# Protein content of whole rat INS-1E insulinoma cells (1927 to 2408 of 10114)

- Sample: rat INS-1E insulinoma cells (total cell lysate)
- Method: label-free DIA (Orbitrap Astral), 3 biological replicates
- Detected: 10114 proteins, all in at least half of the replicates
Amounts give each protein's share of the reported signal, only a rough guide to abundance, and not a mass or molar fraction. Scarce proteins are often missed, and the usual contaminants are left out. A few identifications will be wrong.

| gene name | share (ppm) |
| --- | --- |
| Ccdc93 | 71 |
| Enah | 71 |
| Sh3kbp1 | 71 |
| Gstt1 | 71 |
| Gatd1 | 71 |
| Mrps2 | 71 |
| Uqcrq | 71 |
| Ddah1 | 71 |
| Calu | 71 |
| Stt3b | 71 |
| Nbea | 71 |
| Crk | 71 |
| Impdh2 | 71 |
| Spcs3 | 71 |
| Rnf114 | 71 |
| Ccdc6 | 71 |
| Stk38 | 71 |
| Bsg | 71 |
| Flnb | 70 |
| Ogdhl | 70 |
| Wbp2 | 70 |
| Agpat1 | 70 |
| Nop16 | 70 |
| Prpf6 | 70 |
| Srp19 | 70 |
| Pacsin2 | 70 |
| Chd6 | 70 |
| Apmap | 70 |
| Acaca | 70 |
| Glrx2 | 70 |
| Mrpl9 | 70 |
| Naa16 | 69 |
| Raly | 69 |
| Tmem256 | 69 |
| Rab9b | 69 |
| Cab39 | 69 |
| Wasl | 69 |
| Celf2 | 69 |
| Gapvd1 | 69 |
| Atl2 | 69 |
| Ilvbl | 69 |
| Sgpl1 | 69 |
| Rhob | 69 |
| Sorbs2 | 69 |
| Adnp | 69 |
| Snu13 | 69 |
| Nup133 | 69 |
| Aldh16a1 | 69 |
| Dhx8 | 69 |
| Nav1 | 69 |
| Rbm15b | 69 |
| Map2k1 | 69 |
| Ddx41 | 69 |
| Kpna4 | 69 |
| Cggbp1 | 69 |
| Rab3ip | 69 |
| Adprs | 69 |
| Get4 | 69 |
| Rabgap1l | 69 |
| Vac14 | 68 |
| Vsnl1 | 68 |
| Lypla2 | 68 |
| Ppp1r12a | 68 |
| Akap13 | 68 |
| Uckl1 | 68 |
| Rasa1 | 68 |
| C12h12orf43 | 68 |
| Zwint | 68 |
| Stag2 | 68 |
| Slit2 | 68 |
| Uba6 | 68 |
| Abhd16a | 68 |
| Auh | 68 |
| Dgkh | 68 |
| Cwf19l1 | 68 |
| Creld2 | 68 |
| G6pc3 | 68 |
| Wdfy1 | 68 |
| Sec16a | 68 |
| Epcam | 68 |
| Ktn1 | 68 |
| Bola2 | 68 |
| Mon2 | 67 |
| Add3 | 67 |
| Vamp7 | 67 |
| Alg5 | 67 |
| Mgat4b | 67 |
| AABR07034928.1 | 67 |
| Exoc2 | 67 |
| Lrrc47 | 67 |
| Ddc | 67 |
| Sri | 67 |
| Cadps | 67 |
| Ncald | 67 |
| Mtmr7 | 67 |
| Polr1c | 67 |
| Rap1gap | 67 |
| Lin7c | 67 |
| Eif2b3 | 67 |
| Gsk3a | 67 |
| Nup98 | 67 |
| Cmss1 | 66 |
| Tspan6 | 66 |
| Acin1 | 66 |
| Oga | 66 |
| Lmo7 | 66 |
| Emc4 | 66 |
| Tnpo2 | 66 |
| Smarce1 | 66 |
| Sil1 | 66 |
| Septin3 | 66 |
| Mmgt1 | 66 |
| Chmp1b | 66 |
| Ctr9 | 66 |
| Eci2 | 66 |
| Sdcbp | 66 |
| Slc37a4 | 66 |
| Plxnb2 | 66 |
| Pmpca | 66 |
| Acads | 66 |
| Hip1 | 66 |
| Gsk3b | 66 |
| Chchd6 | 66 |
| Scpep1 | 66 |
| Wbp11 | 66 |
| Orc4 | 66 |
| Kit | 66 |
| Eif3j | 66 |
| Usp19 | 66 |
| Ibtk | 65 |
| Prpf31 | 65 |
| Afdn | 65 |
| Nedd4 | 65 |
| Ttll12 | 65 |
| Nup50 | 65 |
| Ttc9c | 65 |
| Exoc4 | 65 |
| Lnpep | 65 |
| Ufsp2 | 65 |
| Vwa5al1 | 65 |
| Psmg4 | 65 |
| Lgals3bp | 65 |
| Cplx2 | 65 |
| Prkar2a | 65 |
| Mapre2 | 65 |
| Urod | 65 |
| Msmo1 | 65 |
| Dmxl1 | 65 |
| Gfus | 65 |
| Ndufa7 | 65 |
| Cdc16 | 65 |
| Emc3 | 65 |
| Mri1 | 65 |
| Ccdc124 | 65 |
| Phldb2 | 65 |
| Ppm1b | 64 |
| Lin7a | 64 |
| Sfr1 | 64 |
| Adar | 64 |
| Dpysl3 | 64 |
| Nipsnap3a | 64 |
| Dnajc7 | 64 |
| Ubap2 | 64 |
| Atad3a | 64 |
| Timm22 | 64 |
| Coro1a | 64 |
| Mad2l1 | 64 |
| Cyb5r1 | 64 |
| Plcl2 | 64 |
| Arfgef1 | 64 |
| Usp11 | 64 |
| Arhgef12 | 64 |
| Fanci | 64 |
| Dnajc10 | 64 |
| Carhsp1 | 64 |
| Pik3r4 | 64 |
| Celf1 | 64 |
| Prmt3 | 64 |
| Smap2 | 63 |
| Pi4kb | 63 |
| Uba3 | 63 |
| Rsrc2 | 63 |
| Rundc3a | 63 |
| Atp6ap2 | 63 |
| Gch1 | 63 |
| Enpp2 | 63 |
| Rpp30 | 63 |
| Ublcp1 | 63 |
| Wdr11 | 63 |
| Dido1 | 63 |
| Rpap3 | 63 |
| Ints3 | 63 |
| Them6 | 63 |
| Cmpk2 | 63 |
| Iars2 | 63 |
| Rabac1 | 63 |
| Fermt2 | 63 |
| Ndufs6 | 63 |
| Dhx30 | 63 |
| Aasdhppt | 63 |
| Tubg1 | 63 |
| Eif2ak2 | 63 |
| Guk1 | 62 |
| Acot8 | 62 |
| Hspa14 | 62 |
| Stk25 | 62 |
| Pofut2 | 62 |
| Ankh | 62 |
| Peg3 | 62 |
| Kpna2 | 62 |
| Epn1 | 62 |
| Nelfb | 62 |
| Tax1bp3 | 62 |
| Dnaja3 | 62 |
| Pcyt2 | 62 |
| Nup85 | 62 |
| Gga3 | 62 |
| Ccs | 62 |
| Aak1 | 62 |
| Csnk1d | 62 |
| Cltb | 62 |
| Ogfod3 | 62 |
| Usp39 | 62 |
| Myg1 | 62 |
| Asph | 62 |
| Papola | 62 |
| Rapgef1 | 62 |
| Dip2c | 62 |
| Arl6 | 62 |
| Npm3 | 62 |
| Rfk | 62 |
| Ptpn1 | 62 |
| Ciapin1 | 61 |
| Agk | 61 |
| Snx27 | 61 |
| Maged2 | 61 |
| Ilk | 61 |
| Plekha6 | 61 |
| Rcor3 | 61 |
| Fto | 61 |
| Fiz1 | 61 |
| Isg20 | 61 |
| St3gal1 | 61 |
| Pgp | 61 |
| Pcid2 | 61 |
| Ccdc86 | 61 |
| Aaas | 61 |
| Zfp512 | 61 |
| Prkaa1 | 61 |
| Gnai3 | 61 |
| Decr1 | 61 |
| Syne1 | 60 |
| Msh2 | 60 |
| Kcnj11 | 60 |
| Eri3 | 60 |
| Kbtbd7 | 60 |
| Tor1aip1 | 60 |
| Foxj3 | 60 |
| Madd | 60 |
| Praf2 | 60 |
| Rad50 | 60 |
| Arf6 | 60 |
| Asl | 60 |
| Gde1 | 60 |
| Rraga | 60 |
| Cmbl | 60 |
| Smpd4 | 60 |
| Tbcc | 60 |
| Stambp | 60 |
| Otub2 | 60 |
| Esrp1 | 60 |
| Mrpl4 | 60 |
| Cnot3 | 60 |
| Wnk1 | 60 |
| Snrpb2 | 60 |
| Agpat3 | 60 |
| Hspbp1 | 60 |
| Resp18 | 60 |
| Eny2 | 60 |
| Nubp2 | 60 |
| Cpsf3 | 60 |
| Gnl1 | 60 |
| Ppm1l | 59 |
| Grk2 | 59 |
| Ddx25 | 59 |
| Elp2 | 59 |
| Cdc73 | 59 |
| Pdlim7 | 59 |
| Rock1 | 59 |
| Ipo4 | 59 |
| Vps28 | 59 |
| Eif1ax | 59 |
| Lemd2 | 59 |
| Cops7a | 59 |
| Farsa | 59 |
| Eci1 | 59 |
| Ptdss1 | 59 |
| Galnt2 | 59 |
| Ncor1 | 59 |
| Snx4 | 59 |
| Pqbp1 | 59 |
| Rpl37 | 59 |
| Rps6ka1 | 59 |
| Ube3a | 59 |
| Ik | 59 |
| Prkag2 | 59 |
| Vps37a | 59 |
| Ptbp3 | 59 |
| Gga1 | 58 |
| Atad2b | 58 |
| Fam114a2 | 58 |
| Drap1 | 58 |
| Dlg1 | 58 |
| Prnp | 58 |
| Tmem43 | 58 |
| Map4k4 | 58 |
| Gnpnat1 | 58 |
| Vcpip1 | 58 |
| Gucy2c | 58 |
| Pygb | 58 |
| Thoc2 | 58 |
| Rbx1 | 58 |
| Phf5a | 58 |
| Atp5f1c | 58 |
| Ptpn6 | 58 |
| Slc12a9 | 58 |
| Acot9 | 58 |
| Nlk | 58 |
| Abi1 | 58 |
| Rab9a | 58 |
| Ndufaf4 | 58 |
| Ctcf | 57 |
| Cfap20 | 57 |
| Ap3b1 | 57 |
| Lhpp | 57 |
| Acot13 | 57 |
| Uqcrb | 57 |
| Strip1 | 57 |
| Ctps2 | 57 |
| Igf1r | 57 |
| Tspan13 | 57 |
| Armc1 | 57 |
| Rab8a | 57 |
| Smc4 | 57 |
| Rps6ka5 | 57 |
| Dcaf7 | 57 |
| Snap25 | 57 |
| Irf2bp2 | 57 |
| Dck | 56 |
| Entpd3 | 56 |
| Tmlhe | 56 |
| Mtx1 | 56 |
| Ddx18 | 56 |
| ENSRNOG00000064328 | 56 |
| Larp4b | 56 |
| Yif1b | 56 |
| Vamp3 | 56 |
| Ro60 | 56 |
| Hgs | 56 |
| Sap18 | 56 |
| Ppp6r1 | 56 |
| Surf2 | 56 |
| Trpc1 | 56 |
| Arhgap12 | 56 |
| Eif2a | 56 |
| Phc2 | 56 |
| Dbn1 | 56 |
| Nudt3 | 56 |
| Smndc1 | 56 |
| Usp29 | 56 |
| Ppfia3 | 56 |
| Nup54 | 56 |
| Cyth1 | 56 |
| Abhd17b | 56 |
| Safb | 56 |
| Itfg1 | 56 |
| Bcr | 56 |
| Abraxas2 | 55 |
| Sympk | 55 |
| RT1-Aw2 | 55 |
| Cds2 | 55 |
| Cers5 | 55 |
| Txndc17 | 55 |
| Mrpl45 | 55 |
| Cdc23 | 55 |
| Mtch1 | 55 |
| Fbxo7 | 55 |
| Tbcd | 55 |
| Pnpt1 | 55 |
| Prtfdc1 | 55 |
| Dusp3 | 55 |
| Eif2b2 | 55 |
| Nup62 | 55 |
| Nudcd2 | 55 |
| Hbs1l | 55 |
| Fam234b | 55 |
| Crkl | 55 |
| Lcmt1 | 55 |
| Timm23-ps8 | 55 |
| Mtpn | 55 |
| Gspt2 | 55 |
| Apbb1 | 55 |
| Tp53i11 | 55 |
| Ttc21b | 55 |
| Selenoh | 55 |
| Ptpn23 | 55 |
| Ube2d2 | 54 |
| Trappc10 | 54 |
| Eif2b5 | 54 |
| Rpia | 54 |
| Irs2 | 54 |
| Cd151 | 54 |
| Cox7b | 54 |
| Tceal6 | 54 |
| Slc7a14 | 54 |
| Dr1 | 54 |
| Qki | 54 |
| Hnrnph3 | 54 |
| Strn | 54 |
| Ptk7 | 54 |
| Pals2 | 54 |
| Snrpf | 54 |
| Mtx2 | 54 |
| Rer1 | 54 |
| Setd3 | 54 |
| Hccs | 54 |
| Erc1 | 54 |
| Pgm3 | 54 |
| Rrm1 | 54 |
| Ptges2 | 54 |
| Ptcd3 | 54 |
| Vps33a | 54 |
| Kidins220 | 54 |
| Btaf1 | 53 |
| Diaph1 | 53 |
| Esyt2 | 53 |
| Alg11 | 53 |
| Tgfbi | 53 |
| Mtap | 53 |
| Sez6l2 | 53 |
| Uqcc1 | 53 |
| Apoo | 53 |
| Nub1 | 53 |
| Chmp2a | 53 |
| Zfpl1 | 53 |
| Rabl6 | 53 |
| Cdca8 | 53 |
| Dctn6 | 53 |
| Ddx50 | 53 |
| Mta3 | 53 |
| Tpst2 | 53 |
| H3f3a-ps3 | 53 |
| Recql | 53 |
| Tbc1d13 | 53 |
| Braf | 53 |
| Ifi47 | 53 |
| Mlxipl | 53 |
| Crybg3 | 53 |
| Micu2 | 53 |
| Acss2 | 53 |
| Keap1 | 53 |
| Ddrgk1 | 53 |
| Itga3 | 53 |
| Abhd12 | 53 |
| Eif2b1 | 53 |
| Dpf2 | 53 |
| Chd1l | 53 |
| Metap1 | 52 |
| Ica1 | 52 |
| Htra2 | 52 |
| Naa25 | 52 |
| Rbm12 | 52 |
| Stx17 | 52 |
| Retsat | 52 |
| Pcdha11 | 52 |
| Vps36 | 52 |
| Mid1ip1 | 52 |
| Wdr82 | 52 |
| Arglu1 | 52 |
| Pus7l | 52 |
| Supt5h | 52 |
| Txndc12 | 52 |